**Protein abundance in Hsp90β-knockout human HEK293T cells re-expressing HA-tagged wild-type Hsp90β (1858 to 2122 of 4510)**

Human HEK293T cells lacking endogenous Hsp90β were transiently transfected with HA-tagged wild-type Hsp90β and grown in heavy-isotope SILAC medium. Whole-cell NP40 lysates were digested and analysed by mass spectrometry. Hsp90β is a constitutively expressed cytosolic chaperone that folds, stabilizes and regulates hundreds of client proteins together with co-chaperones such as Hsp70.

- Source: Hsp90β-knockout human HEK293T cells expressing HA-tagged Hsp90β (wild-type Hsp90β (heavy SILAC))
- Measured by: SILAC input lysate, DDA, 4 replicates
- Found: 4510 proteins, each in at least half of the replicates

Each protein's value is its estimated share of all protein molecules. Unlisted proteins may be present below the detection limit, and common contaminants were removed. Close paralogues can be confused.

| Rank | Gene | Abundance (ppm) |
| --- | --- | --- |
| 1858 | HDDC3 | 43 |
| 1859 | SEC63 | 42 |
| 1860 | GFER | 42 |
| 1861 | EMC4 | 42 |
| 1862 | GFPT1 | 42 |
| 1863 | COA6 | 42 |
| 1864 | NCAPG | 42 |
| 1865 | CDK5RAP3 | 42 |
| 1866 | CCDC51 | 42 |
| 1867 | BORCS7 | 42 |
| 1868 | ENO2 | 42 |
| 1869 | TP53 | 42 |
| 1870 | OSGEP | 42 |
| 1871 | TMEM165 | 42 |
| 1872 | DDX20 | 42 |
| 1873 | CHAC2 | 42 |
| 1874 | SMAP1 | 42 |
| 1875 | NUDT15 | 42 |
| 1876 | EMC1 | 42 |
| 1877 | GGA1 | 42 |
| 1878 | NPTN | 42 |
| 1879 | SSU72 | 41 |
| 1880 | FAM114A2 | 41 |
| 1881 | SH3GLB2 | 41 |
| 1882 | B3GAT3 | 41 |
| 1883 | CUL1 | 41 |
| 1884 | CAMK2D | 41 |
| 1885 | NNT | 41 |
| 1886 | EIF4E2 | 41 |
| 1887 | MRPL55 | 41 |
| 1888 | PROCR | 41 |
| 1889 | APPL1 | 41 |
| 1890 | ATP6AP1 | 41 |
| 1891 | FAIM | 41 |
| 1892 | COPG2 | 41 |
| 1893 | ABHD11 | 41 |
| 1894 | MGST1 | 41 |
| 1895 | POLR2C | 41 |
| 1896 | COMMD4 | 41 |
| 1897 | TCERG1 | 40 |
| 1898 | SLC1A5 | 40 |
| 1899 | MRPL2 | 40 |
| 1900 | STX5 | 40 |
| 1901 | PRCC | 40 |
| 1902 | EML4 | 40 |
| 1903 | SQSTM1 | 40 |
| 1904 | PQBP1 | 40 |
| 1905 | SPTLC1 | 40 |
| 1906 | P4HA1 | 40 |
| 1907 | ABRAXAS2 | 40 |
| 1908 | NDUFA12 | 40 |
| 1909 | NUP155 | 40 |
| 1910 | CDH2 | 40 |
| 1911 | MTHFD1L | 40 |
| 1912 | AK6 | 40 |
| 1913 | NAA38 | 40 |
| 1914 | USP9X | 40 |
| 1915 | GUK1 | 40 |
| 1916 | PPIC | 40 |
| 1917 | TMEM38B | 40 |
| 1918 | TNPO2 | 40 |
| 1919 | PYGB | 39 |
| 1920 | MRPL3 | 39 |
| 1921 | OXSR1 | 39 |
| 1922 | GPHN | 39 |
| 1923 | HEXA | 39 |
| 1924 | NUP210 | 39 |
| 1925 | GPD1L | 39 |
| 1926 | FOXK1 | 39 |
| 1927 | EXOSC6 | 39 |
| 1928 | FADS2 | 39 |
| 1929 | OTUD6B | 39 |
| 1930 | PSPC1 | 39 |
| 1931 | B4GAT1 | 39 |
| 1932 | FUBP3 | 39 |
| 1933 | TOMM5 | 39 |
| 1934 | FXR1 | 39 |
| 1935 | NOSIP | 39 |
| 1936 | SNX27 | 39 |
| 1937 | DIABLO | 39 |
| 1938 | CAST | 39 |
| 1939 | HBS1L | 38 |
| 1940 | SNW1 | 38 |
| 1941 | UBE2Z | 38 |
| 1942 | CCDC167 | 38 |
| 1943 | UBE2G2 | 38 |
| 1944 | ABCF1 | 38 |
| 1945 | CMBL | 38 |
| 1946 | PRPF4 | 38 |
| 1947 | RAB13 | 38 |
| 1948 | KYAT3 | 38 |
| 1949 | GOLPH3 | 38 |
| 1950 | SCRIB | 38 |
| 1951 | NRDC | 38 |
| 1952 | FERMT2 | 38 |
| 1953 | OGFOD1 | 38 |
| 1954 | DHRS7B | 38 |
| 1955 | SPAG9 | 38 |
| 1956 | TPMT | 38 |
| 1957 | SRSF5 | 38 |
| 1958 | OXA1L | 38 |
| 1959 | SSNA1 | 38 |
| 1960 | HGH1 | 37 |
| 1961 | MRPS11 | 37 |
| 1962 | ARMC6 | 37 |
| 1963 | TMEM97 | 37 |
| 1964 | ZC3HAV1 | 37 |
| 1965 | MRPL33 | 37 |
| 1966 | ANXA4 | 37 |
| 1967 | PRPF8 | 37 |
| 1968 | DYNC1LI2 | 37 |
| 1969 | DNAJA3 | 37 |
| 1970 | MPP1 | 37 |
| 1971 | CEPT1 | 37 |
| 1972 | MTREX | 37 |
| 1973 | BCL2L13 | 37 |
| 1974 | MAP2K4 | 37 |
| 1975 | STRN | 37 |
| 1976 | NMRAL1 | 37 |
| 1977 | PPP1R11 | 37 |
| 1978 | NIT1 | 37 |
| 1979 | MPHOSPH6 | 37 |
| 1980 | CCDC22 | 37 |
| 1981 | CITED1 | 37 |
| 1982 | MINDY3 | 37 |
| 1983 | USP7 | 37 |
| 1984 | OGA | 37 |
| 1985 | NOMO1 | 37 |
| 1986 | ILK | 36 |
| 1987 | SLC25A4 | 36 |
| 1988 | GPX8 | 36 |
| 1989 | AFG3L2 | 36 |
| 1990 | ALDH6A1 | 36 |
| 1991 | ATPAF1 | 36 |
| 1992 | SNRNP200 | 36 |
| 1993 | EEA1 | 36 |
| 1994 | RBBP9 | 36 |
| 1995 | ATP6V0A1 | 36 |
| 1996 | AGL | 36 |
| 1997 | TTC4 | 36 |
| 1998 | SYPL1 | 36 |
| 1999 | MRPL44 | 36 |
| 2000 | VPS4A | 36 |
| 2001 | RAC3 | 36 |
| 2002 | ACAA1 | 36 |
| 2003 | PYCR2 | 36 |
| 2004 | SAAL1 | 36 |
| 2005 | ENPP4 | 36 |
| 2006 | PLAA | 36 |
| 2007 | ECHDC1 | 36 |
| 2008 | SMC3 | 36 |
| 2009 | RAB3GAP1 | 36 |
| 2010 | LTV1 | 36 |
| 2011 | AP1G1 | 35 |
| 2012 | MKKS | 35 |
| 2013 | UBAP2 | 35 |
| 2014 | ALDH3A2 | 35 |
| 2015 | TMEM41B | 35 |
| 2016 | CTH | 35 |
| 2017 | BNIP1 | 35 |
| 2018 | IAH1 | 35 |
| 2019 | THEM6 | 35 |
| 2020 | TMUB1 | 35 |
| 2021 | TIMM29 | 35 |
| 2022 | RECQL | 35 |
| 2023 | CBR3 | 35 |
| 2024 | MAPKAPK3 | 35 |
| 2025 | UBE2D1/UBE2D4 | 35 |
| 2026 | HPF1 | 35 |
| 2027 | NLN | 35 |
| 2028 | DDX39A | 35 |
| 2029 | GM2A | 35 |
| 2030 | GSN | 35 |
| 2031 | KIFBP | 35 |
| 2032 | NFS1 | 35 |
| 2033 | PDHX | 34 |
| 2034 | RFC2 | 34 |
| 2035 | STX7 | 34 |
| 2036 | FN3KRP | 34 |
| 2037 | TACO1 | 34 |
| 2038 | COQ9 | 34 |
| 2039 | LCMT1 | 34 |
| 2040 | NT5C2 | 34 |
| 2041 | TIMM23/TIMM23B | 34 |
| 2042 | PRIM1 | 34 |
| 2043 | OGDH | 34 |
| 2044 | EIF2B3 | 34 |
| 2045 | ASS1 | 34 |
| 2046 | GNAS | 34 |
| 2047 | ME1 | 34 |
| 2048 | HNRNPDL | 34 |
| 2049 | LRRC40 | 34 |
| 2050 | URM1 | 34 |
| 2051 | SNX9 | 34 |
| 2052 | UGGT1 | 34 |
| 2053 | ATP6V1H | 34 |
| 2054 | NXN | 34 |
| 2055 | TMED7 | 34 |
| 2056 | DNAJC19 | 34 |
| 2057 | USP11 | 34 |
| 2058 | AP2A2 | 34 |
| 2059 | PPM1B | 33 |
| 2060 | NFU1 | 33 |
| 2061 | SAMM50 | 33 |
| 2062 | PHAX | 33 |
| 2063 | WASF2 | 33 |
| 2064 | SEC24C | 33 |
| 2065 | PRKAB1 | 33 |
| 2066 | TOLLIP | 33 |
| 2067 | RAD23A | 33 |
| 2068 | EIF2B4 | 33 |
| 2069 | CNOT9 | 33 |
| 2070 | RWDD4 | 33 |
| 2071 | NDUFV2 | 32 |
| 2072 | PPIL4 | 32 |
| 2073 | BIN1 | 32 |
| 2074 | MPZL1 | 32 |
| 2075 | PREB | 32 |
| 2076 | AMOT | 32 |
| 2077 | WASL | 32 |
| 2078 | PI4K2A | 32 |
| 2079 | ARFGAP1 | 32 |
| 2080 | AP2M1 | 32 |
| 2081 | DHCR7 | 32 |
| 2082 | PRMT3 | 32 |
| 2083 | PPP4R2 | 32 |
| 2084 | ATP5MF-PTCD1 | 32 |
| 2085 | GFUS | 32 |
| 2086 | LANCL1 | 32 |
| 2087 | CTBP1 | 32 |
| 2088 | NDUFB11 | 32 |
| 2089 | PLRG1 | 31 |
| 2090 | PRKRA | 31 |
| 2091 | ALAD | 31 |
| 2092 | POFUT2 | 31 |
| 2093 | ACOT1/ACOT2 | 31 |
| 2094 | ECPAS | 31 |
| 2095 | MIEF1 | 31 |
| 2096 | PPP2R5D | 31 |
| 2097 | DUSP9 | 31 |
| 2098 | APEH | 31 |
| 2099 | MRPL30 | 31 |
| 2100 | STK4 | 31 |
| 2101 | GPD2 | 31 |
| 2102 | NUDT11/NUDT10 | 31 |
| 2103 | POLR2D | 31 |
| 2104 | MRPL9 | 31 |
| 2105 | SERPINB1 | 31 |
| 2106 | CSTF1 | 31 |
| 2107 | NUDCD3 | 31 |
| 2108 | CXADR | 31 |
| 2109 | RAP2C | 31 |
| 2110 | GOSR2 | 31 |
| 2111 | PIGS | 31 |
| 2112 | RPF2 | 31 |
| 2113 | AKT1S1 | 31 |
| 2114 | CEP55 | 31 |
| 2115 | CUL3 | 31 |
| 2116 | MGARP | 31 |
| 2117 | MT-CO3 | 31 |
| 2118 | GSK3B | 30 |
| 2119 | ACP2 | 30 |
| 2120 | TBC1D15 | 30 |
| 2121 | NDUFC2 | 30 |
| 2122 | NCBP1 | 30 |